Homo sapiens PC – Pyruvate carboxylase, mitochondrial [P11498] (entries 1 to 238 of 954)

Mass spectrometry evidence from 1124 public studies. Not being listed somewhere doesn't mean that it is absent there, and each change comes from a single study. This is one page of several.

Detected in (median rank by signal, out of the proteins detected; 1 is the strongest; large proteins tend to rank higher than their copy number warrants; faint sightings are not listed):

  liver spheroids: rank 24 of 3700 (2 studies, 18 to 30)
  Huh7 cells (Homo sapiens with MERS coronavirus): rank 46 of 6900 (1 study)
  Huh7 cells (Homo sapiens with SARS coronavirus): rank 49 of 6500 (1 study)
  kidney cortex: rank 50 of 4600 (2 studies, 43 to 57)
  hepatocytes: rank 53 of 3500 (7 studies, 24 to 210)
  kidney tubulointerstitium: rank 77 of 6800 (1 study)
  pericytes: rank 85 of 6500 (1 study)
  tubulointerstitium: rank 47 of 1300 (1 study)
  pericytes (Homo sapiens with Human immunodeficiency virus 1 with Severe acute respiratory syndrome coronavirus 2): rank 120 of 6500 (1 study)
  cervical squamous cell carcinoma cells: rank 130 of 6300 (1 study)
  kidney tubules: rank 120 of 5000 (1 study)
  pericytes (Homo sapiens with Severe acute respiratory syndrome coronavirus 2): rank 130 of 6500 (1 study)
  liver: rank 120 of 4700 (21 studies, middle half 85 to 210)
  urothelial tumor cells: rank 120 of 3700 (1 study)
  liver microtissues: rank 70 of 1300 (1 study)
  hepatocyte spheroids: rank 110 of 3200 (3 studies, 35 to 110)
  HBLAK cells: rank 100 of 2400 (1 study)
  Hep3B2.1-7 cells: rank 180 of 6600 (1 study)
  adipocytes: rank 150 of 3700 (2 studies, 56 to 240)
  NCI-H838 cells: rank 150 of 3100 (1 study)
  Huh7 cells: rank 230 of 6900 (13 studies, middle half 76 to 500)
  HCCLM3 cells: rank 210 of 5800 (1 study)
  urothelial tumoroids: rank 170 of 3800 (1 study)
  kidney: rank 160 of 2700 (10 studies, middle half 110 to 210)
  induced hepatocytes: rank 230 of 5900 (1 study)
  pheochromocytoma cells: rank 180 of 3600 (1 study)
  primary hepatocytes: rank 230 of 4900 (3 studies, 110 to 300)
  cultured adipocytes: rank 260 of 6000 (1 study)
  HepAD38 cells: rank 230 of 4400 (1 study)
  SK-MEL-239 cells: rank 240 of 4700 (1 study)
  premotor cortex: rank 220 of 3700 (1 study)
  BT12 cells: rank 180 of 2400 (1 study)
  N/TERT-1 keratinocytes: rank 330 of 6900 (1 study)
  metastatic pancreatic ductal adenocarcinoma tumor: rank 340 of 7000 (1 study)
  brown adipocytes: rank 230 of 3100 (1 study)
  metastatic tumor: rank 200 of 2100 (1 study)
  perirhinal cortex: rank 300 of 4900 (1 study)
  differentiated neural progenitor cells: rank 340 of 5900 (1 study)
  differentiated neurons: rank 260 of 3200 (1 study)
  VL-17A cells: rank 360 of 6100 (1 study)
  CA1 region of hippocampus: rank 350 of 5300 (1 study)
  A549 cells (Homo sapiens with Human adenovirus C serotype 5): rank 380 of 5600 (1 study)
  293T cells (Homo sapiens with Severe acute respiratory syndrome coronavirus 2): rank 440 of 7600 (1 study)
  NCI-H929 cells: rank 480 of 8500 (1 study)
  organotypic epidermis: rank 440 of 6700 (1 study)
  SGBS preadipocytes: rank 280 of 2600 (1 study)
  adrenal medulla: rank 270 of 2400 (1 study)
  subcutaneous adipose tissue: rank 320 of 3100 (4 studies, 220 to 1100)
  entorhinal cortex: rank 400 of 4800 (1 study)
  bronchial epithelial cells (Homo sapiens with Severe acute respiratory syndrome coronavirus 2): rank 430 of 5400 (1 study)
  hepatic progenitor cells: rank 340 of 3400 (1 study)
  LM3 cells: rank 430 of 5300 (1 study)
  SNU-423 cells: rank 490 of 6600 (1 study)
  bronchial epithelial cells (Homo sapiens with Severe acute respiratory syndrome-related coronavirus): rank 460 of 5400 (1 study)
  MDA-MB-468 cells: rank 470 of 5600 (5 studies, 240 to 620)
  VCaP cells: rank 500 of 6300 (2 studies, 480 to 530)
  NCI-H1975 cells: rank 470 of 5500 (2 studies, 240 to 710)
  SaOS-2 cells: rank 470 of 5400 (2 studies, 450 to 500)
  iPSC-derived neural cells: rank 590 of 8300 (1 study)
  NCI-H292 cells: rank 290 of 2000 (1 study)
  SK-N-BE(2) cells (Homo sapiens with Human alphaherpesvirus 3): rank 490 of 5600 (1 study)
  bile duct: rank 450 of 4600 (1 study)
  synovial membrane: rank 560 of 7000 (1 study)
  H4 neuroglioma cells: rank 400 of 3500 (1 study)
  C3A cells: rank 400 of 3400 (1 study)
  TT cells: rank 620 of 8100 (1 study)
  OKF6/TERT1 cells: rank 440 of 4100 (1 study)
  HCA2 fibroblasts: rank 310 of 2000 (1 study)
  RH36 cells: rank 460 of 4300 (1 study)
  olfactory bulb: rank 390 of 3000 (2 studies, 300 to 480)
  macrophages: rank 440 of 3600 (2 studies, 420 to 470)
  HepG2 cells: rank 570 of 5800 (21 studies, middle half 370 to 940)
  hepatocyte-like cells: rank 430 of 3300 (1 study)
  Huh1 cells: rank 570 of 5900 (2 studies, 220 to 920)
  prefrontal cortex: rank 540 of 5000 (2 studies, 340 to 740)
  neuroblastoma cells: rank 470 of 3800 (1 study)
  LS180 cells: rank 800 of 11000 (1 study)
  SNU-387 cells: rank 610 of 6300 (2 studies, 410 to 820)
  bronchial epithelial cells: rank 470 of 3700 (3 studies, 380 to 860)
  PSN1 cells: rank 730 of 8900 (1 study)
  prostate tumor orthograft (Homo sapiens with Mus musculus): rank 420 of 3000 (1 study)
  visceral adipose tissue: rank 380 of 2300 (3 studies, 180 to 540)
  bladder cancer cell lines: rank 560 of 4900 (1 study)
  hippocampus: rank 520 of 4100 (4 studies, 280 to 900)
  brainstem: rank 520 of 4000 (1 study)
  substantia nigra: rank 460 of 3200 (4 studies, 160 to 660)
  SCC-25 cells: rank 470 of 3300 (1 study)
  JJN-3 cells: rank 770 of 8400 (1 study)
  skin tumor: rank 680 of 6500 (1 study)
  mammary epithelial and breast cancer cell lines: rank 550 of 4300 (1 study)
  proximal tubular epithelial cells: rank 700 of 6400 (1 study)
  hepatic stellate cells: rank 710 of 6400 (1 study)
  SCaBER cells: rank 660 of 5400 (1 study)
  retinal pigment epithelium: rank 770 of 7100 (1 study)
  fibroblasts (Homo sapiens with Human betaherpesvirus 5): rank 760 of 6900 (1 study)
  RT-112 cells: rank 460 of 2600 (1 study)
  skin-derived mast cells: rank 580 of 4100 (1 study)
  hippocampal graft (Homo sapiens with Mus musculus): rank 800 of 7600 (1 study)
  LNCaP cells: rank 640 of 5000 (8 studies, middle half 410 to 940)
  MDA-MB-231-LM2 cells: rank 690 of 5600 (1 study)
  craniopharyngioma: rank 560 of 3600 (1 study)
  cartilage chondrocytes: rank 520 of 3100 (1 study)
  BT-20 cells: rank 730 of 6000 (2 studies, 480 to 980)
  bone marrow mesenchymal stromal cells: rank 660 of 4800 (2 studies, 440 to 870)
  glioblastoma tumor: rank 540 of 3100 (1 study)
  thoracic aorta: rank 800 of 6800 (1 study)
  HFFF-TERT fibroblasts (Homo sapiens with Human betaherpesvirus 5): rank 820 of 7000 (2 studies, 780 to 860)
  oocytes: rank 430 of 1900 (1 study)
  iPSC-derived macrophages: rank 660 of 4500 (4 studies, 270 to 1700)
  valve interstitial cells: rank 860 of 7600 (1 study)
  Ewing sarcoma cells: rank 850 of 7300 (1 study)
  SUM159PT cells: rank 750 of 5600 (6 studies, 370 to 2700)
  MCF7-TR cells: rank 560 of 3100 (1 study)
  Purkinje cells: rank 590 of 3400 (1 study)
  sensorimotor cortex: rank 580 of 3200 (1 study)
  HBEC3-KT cells: rank 700 of 4600 (1 study)
  bone marrow-derived mesenchymal stromal cells: rank 260 of 650 (1 study)
  urothelial cells (Homo sapiens with BK polyomavirus): rank 900 of 7500 (1 study)
  A549-hACE2 cells: rank 850 of 6700 (1 study)
  SW1710 cells: rank 520 of 2500 (1 study)
  urothelial cells: rank 910 of 7500 (1 study)
  decidua: rank 460 of 1900 (1 study)
  MDA-MB-231 cells: rank 690 of 4300 (38 studies, middle half 520 to 940)
  UMRC-2 cells: rank 520 of 2400 (1 study)
  cerebellum: rank 650 of 3700 (5 studies, 180 to 1200)
  H4 cells: rank 760 of 5100 (1 study)
  synovial fibroblasts: rank 820 of 6000 (1 study)
  A-498 cells: rank 920 of 7400 (1 study)
  RMG-1 cells: rank 540 of 2500 (1 study)
  osteoblasts: rank 910 of 7100 (1 study)
  glioblastoma cells: rank 760 of 4800 (6 studies, 460 to 2300)
  mature monocyte-derived dendritic cells (Homo sapiens with human herpesvirus 2): rank 670 of 3800 (1 study)
  SK-MEL-28 cells: rank 920 of 7000 (2 studies, 790 to 1000)
  OECM-1 cells: rank 900 of 6700 (1 study)
  HepaRG cells: rank 520 of 2200 (3 studies, 430 to 580)
  temporal cortex: rank 770 of 4800 (2 studies, 580 to 960)
  cerebral cortex: rank 820 of 5500 (5 studies, 400 to 2300)
  motor cortex: rank 620 of 3000 (1 study)
  SK-BR-3 cells: rank 840 of 5600 (3 studies, 540 to 3500)
  A549-hACE2 cells (Homo sapiens with Severe acute respiratory syndrome coronavirus 2): rank 930 of 6700 (1 study)
  parietal cortex: rank 690 of 3700 (1 study)
  iPSC-derived microglia: rank 790 of 4800 (4 studies, 580 to 1000)
  cancer cell lines: rank 950 of 6900 (2 studies, 740 to 1200)
  KYSE-270 cells: rank 1000 of 8300 (1 study)
  meningioma: rank 460 of 1600 (2 studies, 130 to 790)
  liver sinusoidal endothelial cells: rank 960 of 6800 (1 study)
  nasal mucosa: rank 730 of 4000 (1 study)
  SK-N-BE(2) cells: rank 950 of 6600 (2 studies, 410 to 1500)
  intestinal epithelial cell monolayers: rank 880 of 5500 (1 study)
  HSMM-C3 cells: rank 760 of 4100 (1 study)
  THP-1 macrophages (Homo sapiens with Vaccinia virus): rank 1000 of 7200 (1 study)
  mature monocyte-derived dendritic cells (Homo sapiens with human herpesvirus 1): rank 730 of 3800 (1 study)
  paraganglioma: rank 700 of 3500 (1 study)
  jejunal enterocytes: rank 940 of 6200 (1 study)
  MDA-MB-435 cells: rank 540 of 2000 (1 study)
  A549 cells (Homo sapiens with Simian adenovirus Y25 with Severe acute respiratory syndrome coronavirus 2): rank 970 of 6400 (1 study)
  middle temporal gyrus: rank 690 of 3200 (1 study)
  SiHa cells (Homo sapiens with Human papillomavirus type 16): rank 770 of 3900 (1 study)
  epidermal keratinocytes: rank 570 of 2100 (2 studies, 500 to 640)
  92-1 cells: rank 680 of 2900 (1 study)
  N/TERT keratinocytes: rank 870 of 4700 (1 study)
  BT-549 cells: rank 970 of 5900 (4 studies, 620 to 1900)
  monocyte-derived macrophages: rank 790 of 3900 (10 studies, middle half 570 to 1300)
  luminal progenitor cells: rank 980 of 5800 (1 study)
  brain: rank 890 of 4700 (5 studies, 350 to 2000)
  pancreatic duct-like organoids: rank 930 of 5200 (2 studies, 390 to 1500)
  myospheres: rank 640 of 2500 (1 study)
  AsPC-1 cells: rank 960 of 5300 (2 studies, 680 to 1200)
  frontal cortex: rank 820 of 3900 (4 studies, 350 to 2400)
  SU-DIPGXIII cells: rank 670 of 2600 (1 study)
  cultured breast cell line: rank 1100 of 6900 (1 study)
  MCF7 and T47D cells: rank 1100 of 7400 (1 study)
  iris: rank 700 of 2800 (1 study)
  breast: rank 870 of 4200 (4 studies, 280 to 950)
  SK-N-SH cells: rank 770 of 3300 (1 study)
  brain parenchyma: rank 320 of 570 (1 study)
  MCF10A cells: rank 900 of 4500 (10 studies, middle half 760 to 1200)
  SiHa cells: rank 510 of 1400 (1 study)
  MFM223 and MDA-MB-231 cells: rank 1100 of 6900 (1 study)
  A549 cells (Homo sapiens with Influenza A virus): rank 1100 of 7100 (4 studies, 560 to 2300)
  MCF-7 cells: rank 920 of 4600 (31 studies, middle half 730 to 1600)
  prostate: rank 930 of 4700 (2 studies, 310 to 1500)
  articular chondrocytes: rank 1200 of 7200 (1 study)
  skull bone marrow: rank 900 of 4300 (1 study)
  SW1463 cells: rank 1300 of 8600 (1 study)
  temporal lobe: rank 840 of 3800 (1 study)
  monocyte-derived mature dendritic cells (Homo sapiens with Human alphaherpesvirus 2): rank 860 of 3900 (1 study)
  white matter: rank 700 of 2600 (5 studies, 260 to 810)
  NALM-6 cells: rank 1300 of 8100 (1 study)
  liver metastasis: rank 1200 of 7000 (1 study)
  patient-derived glioblastoma cells: rank 890 of 4100 (1 study)
  astrocytes (Homo sapiens with Human immunodeficiency virus 1 with Severe acute respiratory syndrome coronavirus 2): rank 1000 of 5600 (1 study)
  MDA-MB-415 cells: rank 890 of 4000 (1 study)
  BE(2)-C cells: rank 1000 of 5400 (2 studies, 860 to 1200)
  occipital cortex: rank 870 of 3800 (1 study)
  keratinocytes: rank 900 of 4000 (5 studies, 600 to 1800)
  monocyte-derived mature dendritic cells (Homo sapiens with Human alphaherpesvirus 1): rank 890 of 3900 (1 study)
  A431/CCKBR cells: rank 850 of 3500 (1 study)
  thyroid gland: rank 920 of 4100 (2 studies, 780 to 1100)
  KG-1a cells: rank 1100 of 6000 (1 study)
  QH cells: rank 850 of 3500 (1 study)
  SW1990 cells: rank 1200 of 7000 (1 study)
  UM-UC-3 cells: rank 930 of 4100 (2 studies, 490 to 1400)
  adrenal gland: rank 1200 of 6300 (3 studies, 310 to 1600)
  SU.86.86 cells: rank 1300 of 7900 (1 study)
  D283 Med cells: rank 1400 of 9600 (1 study)
  LUHMES cells: rank 1000 of 4700 (2 studies, 840 to 1200)
  tonsil: rank 1000 of 5000 (1 study)
  glomerulus: rank 790 of 2900 (2 studies, 520 to 1100)
  skin mast cells: rank 790 of 2900 (1 study)
  iPSC-derived astrocytes: rank 1200 of 6800 (4 studies, 340 to 2100)
  LN-229 cells: rank 660 of 2000 (2 studies, 580 to 740)
  Huh7 cells (Homo sapiens with Severe acute respiratory syndrome coronavirus 2): rank 1100 of 5900 (2 studies, 38 to 2200)
  cancer-associated fibroblasts: rank 1200 of 6700 (2 studies, 920 to 1500)
  blastocyst: rank 1100 of 5800 (1 study)
  bone marrow mesenchymal stem cells: rank 1100 of 5500 (2 studies, 1100 to 1200)
  embryoid bodies: rank 1300 of 7200 (1 study)
  mammary gland: rank 460 of 950 (1 study)
  choroid plexus organoids: rank 1200 of 6300 (1 study)
  medulloblastoma: rank 1300 of 7700 (2 studies, 1200 to 1500)
  Ishikawa cells: rank 1100 of 5400 (2 studies, 710 to 1500)
  cortical organoids: rank 1100 of 4900 (3 studies, 570 to 1300)
  fibroblasts (Homo sapiens with human cytomegalovirus): rank 1200 of 6600 (1 study)
  enteroids: rank 1200 of 6300 (1 study)
  T47D cells: rank 1000 of 4300 (8 studies, middle half 950 to 1400)
  SK-N-SH cells (Homo sapiens with West Nile virus): rank 880 of 3200 (1 study)
  pancreatic cancer cells: rank 1200 of 6300 (3 studies, 1200 to 2400)
  astrocytes (Homo sapiens with Severe acute respiratory syndrome coronavirus 2): rank 1200 of 5600 (1 study)
  Huh7 xenograft tumor (Homo sapiens with Mus musculus): rank 1000 of 4400 (1 study)
  1321N1 cells: rank 1600 of 11000 (1 study)
  A549 cells (Homo sapiens with Influenza B virus): rank 1100 of 5300 (1 study)
  esophagus: rank 1100 of 4600 (4 studies, 330 to 1600)
  mature monocyte-derived dendritic cells: rank 970 of 3800 (1 study)
  MAST109 cells: rank 1500 of 8700 (1 study)
  GAMG cells: rank 1300 of 7000 (2 studies, 1100 to 1600)
  SKOV3-IP1 cells: rank 1300 of 6300 (1 study)
  dentate gyrus: rank 1100 of 4900 (1 study)
  amygdala: rank 660 of 1700 (1 study)